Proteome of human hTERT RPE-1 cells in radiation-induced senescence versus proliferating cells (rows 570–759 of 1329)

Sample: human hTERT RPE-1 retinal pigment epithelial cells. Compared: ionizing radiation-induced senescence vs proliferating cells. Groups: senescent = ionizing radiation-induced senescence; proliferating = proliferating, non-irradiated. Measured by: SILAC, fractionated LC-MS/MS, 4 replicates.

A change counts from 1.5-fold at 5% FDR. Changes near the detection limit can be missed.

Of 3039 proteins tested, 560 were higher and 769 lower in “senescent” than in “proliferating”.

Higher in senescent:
gene_name,protein_name,factor
WIPI2,WD repeat domain phosphoinositide-interacting protein 2,1.9-fold
CKAP4,Cytoskeleton-associated protein 4,1.9-fold
DHRS1,Dehydrogenase/reductase SDR family member 1,1.9-fold
CSTB,Cystatin-B,1.9-fold
FAS,Tumor necrosis factor receptor superfamily member 6,1.9-fold
DPYSL2,Dihydropyrimidinase-related protein 2,1.8-fold
PGM3,Phosphoacetylglucosamine mutase,1.8-fold
USO1,General vesicular transport factor p115,1.8-fold
MECP2,Methyl-CpG-binding protein 2,1.8-fold
LIPA,Lysosomal acid lipase/cholesteryl ester hydrolase,1.8-fold
SKIC2,Superkiller complex protein 2,1.8-fold
ANXA6,Annexin A6,1.8-fold
LYPLA2,Acyl-protein thioesterase 2,1.8-fold
CHPF2,Chondroitin sulfate glucuronyltransferase,1.8-fold
MYH9,Myosin-9,1.8-fold
DPP3,Dipeptidyl peptidase 3,1.8-fold
CSRP2,Cysteine and glycine-rich protein 2,1.8-fold
ACTN1,Alpha-actinin-1,1.8-fold
BID,BH3-interacting domain death agonist,1.8-fold
MVD,Diphosphomevalonate decarboxylase,1.8-fold
PGK1,Phosphoglycerate kinase 1,1.8-fold
XPNPEP1,Xaa-Pro aminopeptidase 1,1.8-fold
ARFIP2,Arfaptin-2,1.8-fold
LMO7,LIM domain only protein 7,1.8-fold
MAP2K3,Dual specificity mitogen-activated protein kinase kinase 3,1.8-fold
DSTN,Destrin,1.8-fold
SYNC,Syncoilin,1.8-fold
ABCD3,ATP-binding cassette sub-family D member 3,1.8-fold
PPP1R21,Protein phosphatase 1 regulatory subunit 21,1.8-fold
HM13,Signal peptide peptidase,1.8-fold
TCP11L1,T-complex protein 11-like protein 1,1.8-fold
JUP,Junction plakoglobin,1.8-fold
GDI1,Rab GDP dissociation inhibitor alpha,1.8-fold
PDXK,Pyridoxal kinase,1.8-fold
P4HB,Protein disulfide-isomerase,1.8-fold
TBC1D9B,TBC1 domain family member 9B,1.8-fold
GRHPR,Glyoxylate reductase/hydroxypyruvate reductase,1.8-fold
MLEC,Malectin,1.8-fold
SH3GLB1,Endophilin-B1,1.8-fold
MRC2,C-type mannose receptor 2,1.8-fold
SKIC3,Superkiller complex protein 3,1.8-fold
DAPK3,Death-associated protein kinase 3,1.8-fold
FAM162A,Protein FAM162A,1.8-fold
UGP2,UTP--glucose-1-phosphate uridylyltransferase,1.8-fold
OSBP,Oxysterol-binding protein 1,1.8-fold
TPD52L2,Tumor protein D54,1.8-fold
DSP,Desmoplakin,1.8-fold
LRP10,Low-density lipoprotein receptor-related protein 10,1.8-fold
VKORC1,Vitamin K epoxide reductase complex subunit 1,1.8-fold
CCDC186,Coiled-coil domain-containing protein 186,1.8-fold
TES,Testin,1.8-fold
DUSP3,Dual specificity protein phosphatase 3,1.8-fold
NDRG3,Protein NDRG3,1.8-fold
BPNT1,"3'(2'),5'-bisphosphate nucleotidase 1",1.8-fold
COMT,Catechol O-methyltransferase,1.8-fold
GMDS,"GDP-mannose 4,6 dehydratase",1.8-fold
PI4K2A,Phosphatidylinositol 4-kinase type 2-alpha,1.8-fold
STXBP1,Syntaxin-binding protein 1,1.8-fold
PRKAA1,5'-AMP-activated protein kinase catalytic subunit alpha-1,1.8-fold
ITGB5,Integrin beta-5,1.8-fold
SNX6,Sorting nexin-6,1.8-fold
INPPL1,"Phosphatidylinositol 3,4,5-trisphosphate 5-phosphatase 2",1.8-fold
PSME2,Proteasome activator complex subunit 2,1.8-fold
TKFC,Triokinase/FMN cyclase,1.8-fold
ACY1,Aminoacylase-1,1.8-fold
RTCA,RNA 3'-terminal phosphate cyclase,1.8-fold
RETSAT,"All-trans-retinol 13,14-reductase",1.7-fold
ALDH4A1,"Delta-1-pyrroline-5-carboxylate dehydrogenase, mitochondrial",1.7-fold
Mgu,Uroporphyrinogen-III synthase,1.7-fold
THY1,Thy-1 membrane glycoprotein,1.7-fold
CYB5R3,NADH-cytochrome b5 reductase 3,1.7-fold
HMGCL,"Hydroxymethylglutaryl-CoA lyase, mitochondrial",1.7-fold
GAN,Gigaxonin,1.7-fold
CNPY2,Protein canopy homolog 2,1.7-fold
ARPC5,Actin-related protein 2/3 complex subunit 5,1.7-fold
ENDOD1,Endonuclease domain-containing 1 protein,1.7-fold
PRAF2,PRA1 family protein 2,1.7-fold
PRDX2,Peroxiredoxin-2,1.7-fold
LRP1,Prolow-density lipoprotein receptor-related protein 1,1.7-fold
FAM98A,Protein FAM98A,1.7-fold
NF2,Merlin,1.7-fold
EPHX1,Epoxide hydrolase 1,1.7-fold
VPS11,Vacuolar protein sorting-associated protein 11 homolog,1.7-fold
CASK,Peripheral plasma membrane protein CASK,1.7-fold
HADHA,"Trifunctional enzyme subunit alpha, mitochondrial",1.7-fold
TRAPPC11,Trafficking protein particle complex subunit 11,1.7-fold
VIM,Vimentin,1.7-fold
SEC23A,Protein transport protein Sec23A,1.7-fold
VIPAS39,Spermatogenesis-defective protein 39 homolog,1.7-fold
PICALM,Phosphatidylinositol-binding clathrin assembly protein,1.7-fold
LNPEP,Leucyl-cystinyl aminopeptidase,1.7-fold
STAT3,Signal transducer and activator of transcription 3,1.7-fold
PRKAB1,5'-AMP-activated protein kinase subunit beta-1,1.7-fold
SEC31A,Protein transport protein Sec31A,1.7-fold
MYDGF,Myeloid-derived growth factor,1.7-fold

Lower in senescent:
symbol,name,factor
PHAX,Phosphorylated adapter RNA export protein,2.3-fold
PES1,Pescadillo homolog,2.3-fold
ACTL6A,Actin-like protein 6A,2.2-fold
POLR2A,DNA-directed RNA polymerase II subunit RPB1,2.2-fold
HNRNPR,Heterogeneous nuclear ribonucleoprotein R,2.2-fold
RBBP4,Histone-binding protein RBBP4,2.2-fold
CHERP,Calcium homeostasis endoplasmic reticulum protein,2.2-fold
SUPT6H,Transcription elongation factor SPT6,2.2-fold
NIP7,60S ribosome subunit biogenesis protein NIP7 homolog,2.2-fold
CBX1,Chromobox protein homolog 1,2.2-fold
SLC4A2,Anion exchange protein 2,2.2-fold
NXF1,Nuclear RNA export factor 1,2.2-fold
PDCD11,Protein RRP5 homolog,2.2-fold
PWP2,Periodic tryptophan protein 2 homolog,2.2-fold
EBNA1BP2,Probable rRNA-processing protein EBP2,2.2-fold
RBM5,RNA-binding protein 5,2.2-fold
POLR2G,DNA-directed RNA polymerase II subunit RPB7,2.2-fold
ERAL1,"GTPase Era, mitochondrial",2.2-fold
BTF3,Transcription factor BTF3,2.2-fold
NCBP2,Nuclear cap-binding protein subunit 2,2.2-fold
MARCKSL1,MARCKS-related protein,2.2-fold
CDC5L,Cell division cycle 5-like protein,2.2-fold
GRSF1,G-rich sequence factor 1,2.2-fold
CAD,Multifunctional protein CAD,2.2-fold
NELFA,Negative elongation factor A,2.2-fold
SF3B2,Splicing factor 3B subunit 2,2.2-fold
HEATR1,HEAT repeat-containing protein 1,2.2-fold
TRUB1,Pseudouridylate synthase TRUB1,2.2-fold
SRP9,Signal recognition particle 9 kDa protein,2.2-fold
HNRNPA0,Heterogeneous nuclear ribonucleoprotein A0,2.2-fold
RCC1,Regulator of chromosome condensation,2.2-fold
SF1,Splicing factor 1,2.2-fold
SMARCA4,SWI/SNF-related matrix-associated actin-dependent regulator of chromatin subfamily A member 4,2.2-fold
ZMYND8,MYND-type zinc finger-containing chromatin reader ZMYND8,2.2-fold
RBM12,RNA-binding protein 12,2.2-fold
RBMX/RBMXL1,"RNA-binding motif protein, X chromosome",2.2-fold
CBR3,Carbonyl reductase [NADPH] 3,2.2-fold
TBL1XR1,F-box-like/WD repeat-containing protein TBL1XR1,2.2-fold
FIP1L1,Pre-mRNA 3'-end-processing factor FIP1,2.2-fold
SRSF3,Serine/arginine-rich splicing factor 3,2.2-fold
SF3A1,Splicing factor 3A subunit 1,2.2-fold
ERI1,3'-5' exoribonuclease 1,2.2-fold
ACIN1,Apoptotic chromatin condensation inducer in the nucleus,2.1-fold
SF3A2,Splicing factor 3A subunit 2,2.1-fold
UTP6,U3 small nucleolar RNA-associated protein 6 homolog,2.1-fold
AFDN,Afadin,2.1-fold
CPSF4,Cleavage and polyadenylation specificity factor subunit 4,2.1-fold
UTP3,Something about silencing protein 10,2.1-fold
SF3B3,Splicing factor 3B subunit 3,2.1-fold
CCAR1,Cell division cycle and apoptosis regulator protein 1,2.1-fold
TLE3,Transducin-like enhancer protein 3,2.1-fold
SNRPD1,Small nuclear ribonucleoprotein Sm D1,2.1-fold
RRP7A,Ribosomal RNA-processing protein 7 homolog A,2.1-fold
CEBPZ,CCAAT/enhancer-binding protein zeta,2.1-fold
SNRPF,Small nuclear ribonucleoprotein F,2.1-fold
NIFK,MKI67 FHA domain-interacting nucleolar phosphoprotein,2.1-fold
DDX50,ATP-dependent RNA helicase DDX50,2.1-fold
MTA1,Metastasis-associated protein MTA1,2.1-fold
RRP1B,Ribosomal RNA processing protein 1 homolog B,2.1-fold
SNRPA1,U2 small nuclear ribonucleoprotein A',2.1-fold
SNRPB2,U2 small nuclear ribonucleoprotein B'',2.1-fold
NUP155,Nuclear pore complex protein Nup155,2.1-fold
API5,Apoptosis inhibitor 5,2.1-fold
SF3A3,Splicing factor 3A subunit 3,2.1-fold
TBL3,Transducin beta-like protein 3,2.1-fold
ANP32B,Acidic leucine-rich nuclear phosphoprotein 32 family member B,2.1-fold
SRSF6,Serine/arginine-rich splicing factor 6,2.1-fold
PCM1,Pericentriolar material 1 protein,2.1-fold
BRIX1,Ribosome biogenesis protein BRX1 homolog,2.1-fold
DRAP1,Dr1-associated corepressor,2.1-fold
HNRNPK,Heterogeneous nuclear ribonucleoprotein K,2.1-fold
FGD4,"FYVE, RhoGEF and PH domain-containing protein 4",2.1-fold
HNRNPL,Heterogeneous nuclear ribonucleoprotein L,2.1-fold
NUP153,Nuclear pore complex protein Nup153,2.1-fold
HNRNPM,Heterogeneous nuclear ribonucleoprotein M,2.1-fold
NCL,Nucleolin,2.1-fold
MAD1L1,Mitotic spindle assembly checkpoint protein MAD1,2.1-fold
TUBG1/TUBG2,Tubulin gamma-1 chain,2.1-fold
MIX23,Protein MIX23,2.1-fold
GTF2E2,Transcription initiation factor IIE subunit beta,2.1-fold
ITGA5,Integrin alpha-5,2.1-fold
GTF2I,General transcription factor II-I,2.1-fold
HSPH1,Heat shock protein 105 kDa,2.1-fold
GLYR1,Cytokine-like nuclear factor N-PAC,2.1-fold
HINT2,Adenosine 5'-monophosphoramidase HINT2,2.1-fold
DIS3,Exosome complex exonuclease RRP44,2.1-fold
WDR5,WD repeat-containing protein 5,2.1-fold
NUP205,Nuclear pore complex protein Nup205,2.1-fold
PRPF6,Pre-mRNA-processing factor 6,2.1-fold
CDK11A/CDK11B,Cyclin-dependent kinase 11A,2-fold
GTPBP4,GTP-binding protein 4,2-fold
SRRM1,Serine/arginine repetitive matrix protein 1,2-fold
NUP98,Nuclear pore complex protein Nup98-Nup96,2-fold
ZFR,Zinc finger RNA-binding protein,2-fold
PUF60,Poly(U)-binding-splicing factor PUF60,2-fold